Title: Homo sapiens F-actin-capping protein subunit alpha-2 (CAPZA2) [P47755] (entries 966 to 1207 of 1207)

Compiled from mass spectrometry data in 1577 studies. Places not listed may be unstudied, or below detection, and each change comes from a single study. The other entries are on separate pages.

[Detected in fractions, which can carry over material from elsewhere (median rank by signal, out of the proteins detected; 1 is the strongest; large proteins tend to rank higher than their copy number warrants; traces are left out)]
  HUVEC, extracellular matrix deposit [#410 of 1700 (1 study)]
  neuroblastoma xenograft, plasma membrane [#650 of 4300 (1 study)]
  skin, cellular extract [#380 of 1500 (1 study)]
  MDA-MB-231 cells, culture medium [#490 of 2300 (2 studies, 250 to 720)]
  LoVo cells, culture medium [#460 of 2100 (1 study)]
  myotubes, culture medium [#510 of 2500 (1 study)]
  HT-29 cells, culture medium [#480 of 2200 (1 study)]
  spinal cord, synaptoneurosomes [#770 of 5500 (1 study)]
  BEAS-2B cells, cytoplasm [#640 of 3800 (1 study)]
  glioblastoma cells, culture medium [#500 of 2300 (2 studies, 400 to 610)]
  COLO 205 cells, culture medium [#500 of 2200 (1 study)]
  ARPE-19 cells, early endosomes [#540 of 2600 (1 study)]
  AGS cells, extracellular vesicles [#410 of 1400 (1 study)]
  urine, extracellular vesicles [#450 of 1700 (3 studies, 370 to 480)]
  HEK293F cells, cytosol [#580 of 2900 (1 study)]
  HPDE cells, culture medium [#480 of 2000 (1 study)]
  HEK293F cells, cytoplasm [#830 of 5700 (1 study)]
  THP-1 cells, culture medium [#490 of 2000 (1 study)]
  fetal cortex cerebroids, cellular CHAPS-soluble fraction [#580 of 2700 (1 study)]
  HCT116 cells, culture medium [#540 of 2400 (2 studies, 390 to 700)]
  SH-SY5Y cells, mitochondria [#600 of 3000 (1 study)]
  iPSC-derived astrocytes, culture medium [#640 of 3100 (1 study)]
  Caco-2 cells, culture medium [#530 of 2100 (2 studies, 410 to 640)]
  glioblastoma cells, mitochondria-associated membranes [#1000 of 7500 (1 study)]
  engineered vascular tissue, ECM-enriched extract (guanidine) [#1100 of 7800 (1 study)]
  PANC-1 cells, extracellular vesicles [#600 of 2500 (1 study)]
  SK-N-AS cells, plasma membrane [#800 of 4400 (1 study)]
  ASC52telo cells, extracellular vesicles [#740 of 3700 (1 study)]
  C91/PL cells, virions (Homo sapiens with Human T-lymphotropic virus 1) [#560 of 2100 (1 study)]
  PANC-1 cells, culture medium [#670 of 2800 (1 study)]
  IMR-5 cells, plasma membrane [#840 of 4500 (1 study)]
  vascular smooth muscle cells, extracellular vesicles [#790 of 3900 (1 study)]
  pancreatic ductal adenocarcinoma cells, secretome [#720 of 3100 (1 study)]
  MDA-MB-231 cells, nucleus [#880 of 4600 (1 study)]
  HEK293 cells, cytosol [#770 of 3500 (1 study)]
  BxPC-3 cells, culture medium [#660 of 2600 (1 study)]
  MIA PaCa-2 cells, culture medium [#660 of 2500 (1 study)]
  MOLM-14 cells, extracellular vesicles [#700 of 2800 (1 study)]
  umbilical vein endothelial cells, mitochondria [#710 of 2900 (1 study)]
  pancreatic stellate cells, culture medium [#600 of 2100 (1 study)]
  Man-13 embryonic stem cells, culture medium [#640 of 2300 (1 study)]
  BEAS-2B cells, nucleus [#800 of 3600 (1 study)]
  MCF-12F cells, mitochondria [#610 of 2100 (1 study)]
  COLO 205 cells, extracellular vesicles [#620 of 2100 (1 study)]
  MDA-MB-231 cells, sheddome supernatant [#610 of 2100 (1 study)]
  KG-1a cells, SMA-resistant membranes [#710 of 2700 (1 study)]
  MEG-01 cells, secretome [#670 of 2300 (1 study)]
  HT-29 cells, extracellular vesicles [#680 of 2300 (1 study)]
  HEK293 cells, soluble fraction [#930 of 4300 (1 study)]
  HCT116 cells, cytoplasm [#770 of 3000 (2 studies, 770 to 780)]
  Kelly cells, plasma membrane [#820 of 3400 (1 study)]
  hippocampus, lysis buffer extract [#940 of 4300 (1 study)]
  angular gyrus, Sarkosyl-soluble fraction [#910 of 4000 (1 study)]
  bronchial epithelial cells, mucus [#900 of 4000 (1 study)]
  retina, lysis buffer extract [#980 of 4400 (1 study)]
  nasal epithelial cells, mucus [#930 of 4000 (1 study)]
  colorectal cancer organoids, culture medium [#920 of 3700 (1 study)]
  iPSC-derived cardiac fibroblast matrix, decellularized extracellular matrix [#1200 of 5700 (1 study)]
  liver, low-speed pellet [#970 of 3600 (1 study)]
  KE-37 cells, centrosomes [#900 of 3000 (1 study)]
  BLaER1 cells, chromatin [#1200 of 4800 (1 study)]
  pancreatic cancer cell lines, cell surface [#1000 of 3600 (1 study)]
  pancreatic cancer cell lines, culture medium [#1100 of 4100 (1 study)]
  retina, RIPA buffer extract [#1200 of 4600 (1 study)]
  retinal pigment epithelium, mitochondria-enriched fraction [#1200 of 4100 (1 study)]
  hippocampus, RIPA buffer extract [#1200 of 4200 (1 study)]
  IMR-90 cells, insoluble fraction [#1600 of 7300 (1 study)]
  cerebral cortex, synaptoneurosomes [#1400 of 5400 (1 study)]
  metastatic melanoma tissue, extracellular vesicles [#1500 of 6000 (1 study)]
  A549 cells, late endosomes (Homo sapiens with Influenza A virus) [#1700 of 7200 (1 study)]
  A549 cells, early endosomes (Homo sapiens with Influenza A virus) [#1700 of 7400 (1 study)]
  angular gyrus, sarkosyl-insoluble fraction [#1800 of 7500 (1 study)]
  engineered vascular tissue, soluble extract [#1800 of 8100 (1 study)]
  naive pluripotent stem cells, chromatin [#1600 of 5600 (1 study)]

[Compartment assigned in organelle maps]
  cytosol [HFFF2 cells, THP-1 cells, HaCaT cells, iPSC-CMs]
  actin cytoskeleton [U2OS cells, HEK293 cells]
  cytoplasm [MRC-5 cells, fibroblasts, liver]

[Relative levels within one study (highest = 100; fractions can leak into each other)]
  kidney cancer cell lines 100, biliary tract cancer cell lines 86, central nervous system cancer cell lines 77, endometrium cancer cell lines 72, down to upper aerodigestive tract cancer cell lines 41
  foreskin fibroblasts 100, embryoid bodies 47, induced pluripotent stem cells 46
  HT-29 cells 100, RKO cells 44, induced pluripotent stem cells 42
  KG-1 cells 100, RS4;11 cells 93, KG-1a cells 87, SKM-1 cells 86, down to ML-2 cells 32
  TT cells 100, SU.86.86 cells 99, COR-L24 cells 39, KYSE-270 cells 33
  foreskin fibroblasts 100, embryonic stem cells 73, 2102Ep cells 40
  iPSC-derived endothelial cells 100, HUVEC 68, induced pluripotent stem cells 39
  fractions of trophectoderm stem cells: extracellular vesicles 100, whole 70, nanovesicles 10
  SK-N-AS cells 100, CAL-33 cells 67, Jurkat cells 67, HEK293T cells 31
  RPE1 cells 100, HCT116 cells 72, U2OS cells 72, HEK293T cells 48
  PLC/PRF/5 cells 100, SNU-387 cells 76, Huh7 cells 56, Hep3B cells 56, down to HuH-1 cells 29
  NCI-H1975 cells 100, MCF7 cells 95, SK-MEL-2 cells 90, BLM cells 83, down to A431 cells 27
  MM.1S cells extracellular vesicles 100, U266 cells extracellular vesicles 72, H929 cells extracellular vesicles 32
  AsPC-1 cells 100, HPAC cells 80, PANC-1 cells 63, SW1990 cells 59, down to MIA PaCa-2 cells 29
  PLC/PRF/5 cells 100, SNU-387 cells 75, Huh7 cells 57, Hep3B cells 56, down to HuH-1 cells 30
  NCI-H23 cells culture medium 100, NCI-H1975 cells culture medium 90, NCI-H1437 cells culture medium 48
  KURAMOCHI cells 100, OVSAHO cells 79, IGROV1 cells 67, CaOV3 cells 67, down to ES-2 cells 22
  MOLM-16 cells 100, K562 cells 58, NOMO-1 cells 13
  MDA-MB-231 cells 100, BT-549 cells 85, MCF10A cells 38
  fractions of HEK293T cells: microsomes 100, whole 70, REEP5-positive ER membrane vesicles 28
  fractions of HEK293T cells: microsomes 100, whole 80, SEC61b-positive ER membrane vesicles 53

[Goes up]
  human 22Rv1 prostate cancer cells | PeS-9 (4 µM, 48 h) vs DMSO vehicle | 1.6x (n=3)
  human A673 Ewing sarcoma cells with doxycycline-inducible EWSR1-FLI1 shRNA | doxycycline-induced EWSR1-FLI1 knockdown vs untreated | 1.6x (n=3)
  extracellular vesicles isolated from human amniotic fluid | term vs second trimester gestation | 1.5x (n=6)
  blood plasma fractions of elderly patients after depletion of abundant proteins | activated platelet-rich plasma vs platelet-poor plasma | 5.2x (n=32)
  human bone marrow reticulocytes vs human circulating reticulocytes isolated from peripheral blood | bone marrow (immature) reticulocytes vs circulating reticulocytes | 1.6x (n=4)
  human BT-549 breast cancer cells vs human MCF-10A breast epithelial cells | BT-549 triple-negative breast cancer cells vs non-tumorigenic MCF-10A cells | 2.3x (n=9)
  engineered cardiac microtissues from human embryonic stem cell-derived cardiomyocytes and fibroblasts | hESC-macrophage engraftment vs no macrophages, day 3 | 1.7x (n=7)
  chronically stimulated human primary CD8+ T cells expanded in culture | TWS119 (7 µmol/L) vs DMSO | 1.6x (n=3)
  human cerebral organoids derived from stem cells | day 70 vs day 0 of differentiation | 1.4x (n=4)
  human cerebral organoids derived from stem cells | day 120 vs day 0 of differentiation | 1.4x (n=4)
  10-week cortical organoids differentiated from human induced pluripotent stem cells vs human induced pluripotent stem cells (UCLiOO017-A-1 line) | cortical organoids (IDMA medium) vs undifferentiated iPSCs | 1.7x (n=3)
  human CRL-1620 brain cancer cells | Plasmax vs DMEM culture medium | quantified only in Plasmax (n=3)
  human CRL-1620 brain cancer cells | Plasmax vs EMEM culture medium | quantified only in Plasmax (n=3)
  conditioned medium of human H1299 leader subpopulation cells vs conditioned medium of human H1299 follower subpopulation cells | leader vs follower subpopulation | 1.8x (n=4)
  human neural stem cells differentiated in culture for 14 days vs human neural stem cells in culture | 14 days of differentiation (PBS) vs undifferentiated | 1.7x (n=3)
  esophageal biopsies from humans | Barrett's esophagus vs normal esophagus | 1.8x (n=5)
  frontal cortex tissue homogenates from human donors | Alzheimer's disease (Braak 4-6) vs non-demented controls (Braak 0-3) | 1.7x (n=30)
  human HCC827 lung adenocarcinoma cells | gefitinib-resistant HCC827/GR vs parental HCC827 | 1.8x (n=3)
  human induced pluripotent stem cells undergoing hepatogenic differentiation | day 20 of HC3X differentiation vs day 0 undifferentiated | 1.5x (n=4)
  human HL-60 cells | ATRA (10 µM, 72 h) vs no ATRA, wild type | 2.3x (n=2)
  human imBMEP-A immortalized bone marrow erythroid progenitor cells | day 7 vs day 0 of differentiation | 1.8x (n=8)
  H9 human embryonic stem cells differentiating into induced neurons by NGN2 induction | day 2 vs day 0 of neuronal differentiation | 1.3x (n=2)
  H9 human embryonic stem cells differentiating into induced neurons by NGN2 induction | day 4 vs day 0 of neuronal differentiation | 1.3x (n=2)
  H9 human embryonic stem cells differentiating into induced neurons by NGN2 induction | day 8 vs day 0 of neuronal differentiation | 1.6x (n=2)
  H9 human embryonic stem cells differentiating into induced neurons by NGN2 induction | day 10 vs day 0 of neuronal differentiation | 1.7x (n=2); this study has 2 more such comparisons
  human iPSC-derived NGN2-induced glial-free excitatory neurons (igNeurons) differentiated from iPSCs | 9 days of differentiation vs undifferentiated iPSCs | 1.6x (n=3)
  human iPSC-derived NGN2-induced glial-free excitatory neurons (igNeurons) differentiated from iPSCs | day 40 neurons vs undifferentiated iPSCs | 1.8x (n=3)
  decellularized extracellular matrix deposited by iPSC-derived cardiac fibroblasts | pro-fibrotic conditions (no bFGF, higher seeding density) vs control (bFGF) | 2.2x (n=3)
  human iPSC-derived endothelial cells vs human induced pluripotent stem cells | iPSC-derived endothelial cells (day 21) vs undifferentiated iPSCs | 2.5x (n=3)
  human induced pluripotent stem cells differentiated into keratinocytes in culture | day 17 of differentiation vs day 0 | 2x (n=5)
  human KOLF2.1J iPSCs differentiated into neurons in culture | day 7 of neuronal differentiation vs undifferentiated iPSCs | 2.6x (n=5)
  human KOLF2.1J iPSCs differentiated into neurons in culture | day 10 of neuronal differentiation vs undifferentiated iPSCs | 2.6x (n=5)
  human KOLF2.1J iPSCs differentiated into neurons in culture | day 14 of neuronal differentiation vs undifferentiated iPSCs | 2.5x (n=5)
  human KOLF2.1J iPSCs differentiated into neurons in culture | day 21 of neuronal differentiation vs undifferentiated iPSCs | 2.4x (n=5)
  human KOLF2.1J iPSCs differentiated into neurons in culture | day 28 of neuronal differentiation vs undifferentiated iPSCs | 2.3x (n=5)
  human NGN3-inducible iPSC-derived neurons (NGN3m line) differentiated in culture | day 5 vs day 0 of doxycycline-induced NGN3 differentiation | 1.7x (n=3)
  human Ff-I01 iPSCs differentiated into hepatocyte-like cells in 2D culture | day 17 of differentiation vs day 0 iPSCs | 1.4x (n=2)
  human jejunal enteroids derived from adult stem cells | apical-out suspension culture vs Matrigel culture, both in differentiation medium for 6 days | 1.6x (n=4)
  immortalized human KM155C25 skeletal muscle satellite cells | differentiation day 3 (72 h) vs proliferating myoblasts (day -1) | 1.4x (n=3)
  immortalized human KM155C25 skeletal muscle satellite cells | differentiation day 4 (96 h) vs proliferating myoblasts (day -1) | 1.7x (n=3)
  fresh-frozen tumour tissue from patients with liver or bile duct cancers | intrahepatic cholangiocarcinoma on cirrhotic liver vs on normal liver | 1.7x (n=8)
  human LNCaP cells grown in charcoal-stripped serum medium | 10 nM R1881 vs ethanol vehicle | 2x (n=3)
  human LUHMES cells differentiated towards neurons in culture | day 15 of differentiation vs day 0, wild type | 2.5x (n=3)
  human MCF10A cells | TGF-β1 (10 days) vs untreated | 1.4x (n=2)
  human MCF7 breast cancer cells | STARD7 shRNA knockdown vs control shRNA | 1.5x (n=3)
  human MDA-MB-231 breast cancer cells | palbociclib (7 days) vs DMSO, in serum-containing medium | 1.5x (n=2)
  human MDA-MB-231 breast cancer cells | palbociclib (7 days) vs DMSO, serum-free medium for the last 24 h | 1.4x (n=3)
  human MDA-MB-231 breast cancer cells vs human MCF-10A breast epithelial cells | MDA-MB-231 triple-negative breast cancer cells vs non-tumorigenic MCF-10A cells | 2.6x (n=9)
  human MDA-MB-231 triple-negative breast cancer cells | radioresistant vs parental (radiosensitive) | 3x (n=3)
  formalin-fixed paraffin-embedded pancreas tissue from people | pancreatic ductal adenocarcinoma vs normal | 1.6x (n=9)
  human ReNcell neural stem cells differentiated into neurons | day 8 vs day 0 of neuronal induction, 2D culture | 1.7x (n=2)
  human ReNcell neural stem cells differentiated into neurons | day 18 vs day 0 of neuronal induction, 2D culture | 1.9x (n=2)
  human SH-SY5Y neuroblastoma cells | retinoic acid (7 days) vs vehicle | 1.7x (n=3)
  human T47D breast cancer cells | FGF7 for 72 h vs untreated, wild type | 3.8x (n=3)
  formalin-fixed paraffin-embedded testis biopsies from men with azoospermia | Sertoli cell only syndrome vs obstructive azoospermia with normal spermatogenesis | 1.6x (n=9)
  PMA-differentiated human THP-1 macrophages vs human THP-1 cells | PMA-differentiated M0 macrophages vs undifferentiated THP-1 monocytes | 3x (n=3)
  urine of people in living kidney transplantation | recipients 4 weeks after transplantation vs donors before transplantation | 1.6x (n=23)

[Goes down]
  human A549 lung adenocarcinoma cells | dexamethasone (1 µM, 48 h) vs untreated | 2.8x (n=4)
  primary human brain astrocytes cultured from healthy cortical tissue | SARS-CoV-2 infection vs mock | 1.4x (n=3)
  primary human brain astrocytes cultured from healthy cortical tissue | HIV-1 and SARS-CoV-2 co-infection vs mock | 1.4x (n=3)
  primary B cells isolated from human peripheral blood and cultured | EBV infection (2 days) vs uninfected | 1.7x (n=3)
  primary B cells isolated from human peripheral blood and cultured | EBV infection (4 days) vs uninfected | 1.9x (n=3)
  primary B cells isolated from human peripheral blood and cultured | EBV infection (7 days) vs uninfected | 1.9x (n=3)
  primary B cells isolated from human peripheral blood and cultured | EBV infection (14 days) vs uninfected | 1.7x (n=3)
  primary B cells isolated from human peripheral blood and cultured | EBV infection (28 days) vs uninfected | 1.6x (n=3)
  high-abundance-protein-depleted serum from adult humans | COVID-19 patients vs healthy controls | 1.4x (n=7)
  human bone marrow-derived mesenchymal stromal cells expanded in culture | adipogenic differentiation (14 days) vs undifferentiated | 1.9x (n=5)
  human Caki-1 clear cell renal carcinoma cells | ERRα shRNA knockdown vs control shRNA | 1.6x (n=3)
  human induced pluripotent stem cells 201B7 vs human dermal fibroblasts HDF1388 in culture | iPSC 201B7 vs parental dermal fibroblasts | 1.7x (n=3)
  infrarenal abdominal aorta tissue from human adults | aneurysm tissue without thrombus vs control aorta | 1.9x (n=5)
  small extracellular vesicles from the supernatant of human iPSC-derived astrocytes | JC polyomavirus infection (day 21) vs mock infection | 1.7x (n=4)
  human Ff-I01 iPSCs differentiated into hepatocyte-like cells in 2D culture | day 7 of differentiation vs day 0 iPSCs | 1.4x (n=3)
  human Ff-I01 iPSCs differentiated into hepatocyte-like cells in 2D culture | day 9 of differentiation vs day 0 iPSCs | 1.4x (n=3)
  RIPA-insoluble protein fraction of human liver tissue | severe alcohol-related hepatitis vs alcohol-related cirrhosis | 2.1x (n=11)
  human LNCaP prostate cancer cells vs human RWPE-1 benign prostate epithelial cells | LNCaP prostate cancer cells vs benign RWPE-1 cells, both in MEM | 2x (n=3)
  human MCF-7 breast cancer cells | 3T3-L1A-derived extracellular vesicles (2 µg/ml, 48 h) vs untreated | 1.5x (n=9)
  conditioned medium of human pancreatic stellate cells | crenolanib vs PDGFB | 1.6x (n=3)
  skin biopsies of human volunteers and psoriasis patients | psoriatic lesional skin vs healthy skin | 1.5x (n=5)
  formalin-fixed paraffin-embedded soft tissue sarcoma tumours from patients | synovial sarcoma vs undifferentiated pleomorphic sarcoma | 1.5x (n=8)
  human UM-Chor1 chordoma cells expressing Cas9 | TBXT-inhibiting DARPin D4 vs control DARPin E3_5, both with non-targeting sgRNA | 1.6x (n=3)

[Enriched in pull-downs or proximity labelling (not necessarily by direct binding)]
  streptavidin pull-downs from human 16HBE bronchial epithelial cells | CAR-BirA BioID vs control construct | 23x (n=4)
  StcE E447D mucin pull-downs from human Capan-2 pancreatic cancer cell lysate vs human Capan-2 pancreatic cancer cell lysate | StcE E447D pull-down vs unenriched lysate | 17x (n=3)
  co-immunoprecipitates from transfected human cells | IL-23alpha co-IP vs empty vector, both UV-irradiated | 3.8x (n=3)
  immunoprecipitates from DSP-crosslinked human HCT116 cells | anti-Protrudin immunoprecipitation vs no-antibody control | 4.5x (n=3)
  anti-FLAG pull-downs from human HCT116 cells | FLAG-BGRL pull-down vs empty vector | 2.7x (n=6)
  anti-FLAG pull-downs from human HCT116 cells | FLAG-KBP1 pull-down vs empty vector | 8.9x (n=7)
  streptavidin pull-downs of biotinylated proteins from human HEK293 Flp-In T-REx cells expressing FLAG-TurboID constructs | full-length RNPS1-TurboID vs NLS-TurboID control | quantified only in RNPS1 full-length (n=4)
  streptavidin pull-downs of biotinylated proteins from human HEK293 Flp-In T-REx cells expressing FLAG-TurboID constructs | RNPS1 C-terminal deletion-TurboID vs NLS-TurboID control | quantified only in RNPS1 DelC (n=4)
  streptavidin pull-downs of biotinylated proteins from human HEK293 cells | APEX2-CFTR WT pull-down vs non-transfected cells | quantified only in APEX2-CFTR WT (n=3)
  anti-GFP pull-downs from human HEK293T cells expressing EGFP-RBM10 vs anti-GFP pull-downs from human HEK293T cells expressing EGFP | EGFP-RBM10 pull-down vs EGFP alone, both untreated | quantified only in RBM10 untreated (n=3)
  Strep-Tactin pull-downs from human HEK293T cells | AKAP2 pull-down vs empty vector pull-down | quantified only in AKAP2 bait (n=3)
  anti-FLAG pull-downs from human HKE3 cells | FLAG-BGRL pull-down vs empty vector | 3.6x (n=8)
  anti-FLAG pull-downs from human HKE3 cells | FLAG-KBP1 pull-down vs empty vector | 26x (n=7)
  streptavidin pull-downs of biotinylated proteins from human HMC-1.2 mast cell leukemia cells expressing IRE1α-TurboID vs streptavidin pull-downs of biotinylated proteins from human HMC-1.2 mast cell leukemia cells expressing V5-TurboID | IRE1α-TurboID vs V5-TurboID control, both with DMSO | quantified only in IRE1a DMSO (n=3)
  streptavidin pull-downs of biotinylated proteins from human HMC-1.2 mast cell leukemia cells expressing IRE1β-TurboID vs streptavidin pull-downs of biotinylated proteins from human HMC-1.2 mast cell leukemia cells expressing V5-TurboID | IRE1β-TurboID vs V5-TurboID control, both with DMSO | quantified only in IRE1b DMSO (n=3)
  anti-AAK1 immunoprecipitates from human hTERT RPE1 cells | anti-AAK1 IP from wild-type vs AAK1 knockout cells | 8.7x (n=4)
  immunoprecipitates from human induced pluripotent stem cells | anti-FUS IP vs anti-Flag control IP, wild-type, RNase-treated lysate | quantified only in WT RNase FUS IP (n=3)
  anti-GATA4 pull-downs from nuclear extracts of human iPSC-derived cardiac progenitors | anti-GATA4 pull-down from wild-type vs GATA4-knockout cells | 6.7x (n=3)
  StcE E447D mucin pull-downs from human K562 leukemia cell lysate vs human K562 leukemia cell lysate | StcE E447D pull-down vs unenriched lysate | 29x (n=3)
  anti-AATF immunoprecipitates from human KMS-27 multiple myeloma cells vs anti-IgG immunoprecipitates from human KMS-27 multiple myeloma cells | AATF pull-down vs normal IgG control | quantified only in AATF IP (n=4)
  streptavidin pull-downs of cell-surface proximity-labelled human MEL562 melanoma cells | TLR7 probe vs IgG control | 7.2x (n=3)
  streptavidin pull-downs of biotinylated proteins from human MRC-5/hTERT lung fibroblasts expressing TurboID fusions | STAT1-TurboID vs TurboID-GFP, no IFN-α2 | 3.4x (n=3)
  streptavidin pull-downs of biotinylated proteins from human MRC-5/hTERT lung fibroblasts expressing TurboID fusions | STAT1-TurboID vs TurboID-GFP, both with IFN-α2 for 20 min | 2.9x (n=3)
  streptavidin pull-downs of biotinylated proteins from human MRC-5/hTERT lung fibroblasts expressing TurboID fusions | STAT1-TurboID vs TurboID-GFP, both with IFN-α2 for 120 min | 2.7x (n=3)
  streptavidin pull-downs from patient-derived glioblastoma culture U3017MG | surface-biotinylated capture vs control capture, hypoxia | quantified only in Surface hypoxia (n=3)
  streptavidin pull-downs from patient-derived glioblastoma culture U3017MG | endocytosed biotinylated capture vs control capture, hypoxia | quantified only in Endocytosed hypoxia (n=3)
  streptavidin pull-downs from human SH-SY5Y cells stably expressing myc-APEX2-CCNF | APEX2-CCNF biotinylation with biotin-phenol vs without biotin-phenol | quantified only in with biotin-phenol (n=3)
  StcE E447D mucin pull-downs from human SK-BR-3 breast cancer cell lysate vs human SK-BR-3 breast cancer cell lysate | StcE E447D pull-down vs unenriched lysate | 24x (n=3)

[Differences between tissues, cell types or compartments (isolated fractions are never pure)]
  Homo sapiens | embryonal carcinoma cells vs foreskin fibroblasts | 2.3x lower (n=3)
  Homo sapiens extracellular vesicles | adipocyte-fraction EVs vs stromal vascular fraction EVs | 3.3x lower (n=11)
  extracellular vesicles isolated by density gradient from postmortem brain tissue of individuals with Alzheimer's disease | density fraction 8 vs fraction 1 | 1.8x lower (n=5)
  archival FFPE triple-negative breast cancer tissue, laser-microdissected cellular neighborhoods | immune-enriched vs tumor-enriched cellular neighborhood | 1.8x higher (n=4)
  Homo sapiens CD4+ T cells | nucleus vs cytosol, resting cells | 2.7x lower (n=3)
  Homo sapiens CD4+ T cells | membrane/organelle fraction vs cytosol, resting cells | 2.7x lower (n=3)
  Homo sapiens | artery vs adjacent parenchyma, non-demented control | 2.4x higher (n=4)
  laser-capture microdissected formalin-fixed lung tissue from humans | epithelium overlying fibroblastic foci vs IPF alveoli | 1.5x lower (n=11)
  Homo sapiens | fibroblasts vs iPSCs | 2.2x higher (n=3)
  Homo sapiens | foreskin fibroblasts vs H9 embryonic stem cells | 1.4x higher (n=3)
  Homo sapiens | foreskin fibroblasts vs HS980 embryonic stem cells | 1.5x higher (n=3)
  Homo sapiens foreskin fibroblasts | nuclear vs cytoplasmic fraction, mock-infected | 2.3x higher (n=3)
  Homo sapiens | HT-29 cells vs iPSCs | 2.4x higher (n=3)
  Homo sapiens | Huh-7 Lunet hepatoma cells vs HEK293 cells | 2.6x higher (n=4)
  Homo sapiens | HUVECs vs iPSCs | 1.7x higher (n=3)
  Homo sapiens | hiPS cells vs HEK293 cells, both carrying inducible KRAB-dCas9 | 3.2x higher (n=3)
  Homo sapiens iPSC-derived cortical neurons | neurites vs somata, wild-type ZNF804A | 2.2x higher (n=5)
  Homo sapiens | KURAMOCHI vs NIHOVCAR3 cells | 3.1x higher (n=6)
  Homo sapiens | low-density vs normal-density neutrophils, both from G-CSF-treated donors | 1.8x lower (n=6)
  extracellular vesicles from human MDA-MB-231 breast cancer cells | MoVes vs small EVs | 1.6x higher (n=3)
  Homo sapiens | monocytes vs CD8+ T cells | 1.5x higher (n=4)
  serum-free conditioned medium of human MRC5 lung fibroblasts | extracellular vesicle fraction vs soluble factor fraction | 2.5x lower (n=5)
  Homo sapiens | stroma vs tumor epithelium | 1.6x higher (n=15)
  Homo sapiens | skull vs pelvis | 1.6x higher (n=15)
  human SW480 colorectal cancer cells | small extracellular vesicles vs cell lysate | 4.3x higher (n=3)
  human SW480 colorectal cancer cells | large extracellular vesicles vs cell lysate | 4.8x higher (n=3)
  human SW480 colorectal cancer cells | small membrane-bound remnants vs cell lysate | 2.4x higher (n=3)
  human SW620 colorectal cancer cells | small extracellular vesicles vs cell lysate | 4x higher (n=3)
  human SW620 colorectal cancer cells | large extracellular vesicles vs cell lysate | 5x higher (n=3)
  human SW620 colorectal cancer cells | small membrane-bound remnants vs cell lysate | 2.2x higher (n=3)
  Homo sapiens trophectoderm stem cells | extruded nanovesicles vs whole cell lysate | 7.6x lower (n=5)

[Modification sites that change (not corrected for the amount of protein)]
  S9 phosphorylation (P47755): human retinal pigment epithelial cells | okadaic acid vs untreated | 1.4x lower (n=3)
  S9 phosphorylation (P47755): human pluripotent stem cells differentiating into cerebral organoids | 4 days vs 0 min of differentiation | 1.8x higher (n=4)
  S9 phosphorylation (P47755): human pluripotent stem cells differentiating into cerebral organoids | 8 days vs 0 min of differentiation | 2x higher (n=4)
  T63 phosphorylation (P47755): human DLD-1 cells | 10% serum (10 min) vs untreated | 3.3x higher (n=4)
  T63 phosphorylation (P47755): human pancreatic islets from an organ donor | GLP-1 (100 nM) vs buffer with 10 mM glucose | 2.7x higher (n=4)